cdi Center divider, isoform A in Drosophila melanogaster [Q9VE06]

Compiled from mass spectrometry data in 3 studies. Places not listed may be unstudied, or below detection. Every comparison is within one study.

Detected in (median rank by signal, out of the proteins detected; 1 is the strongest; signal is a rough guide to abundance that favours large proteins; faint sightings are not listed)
testis | no. 2100 of 5700 (1 study)
prepupa | no. 2700 of 6900 (1 study)

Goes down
dissected guts of adult female Drosophila melanogaster | P. entomophila infection (16 h) vs uninfected | 4.1× (n=5)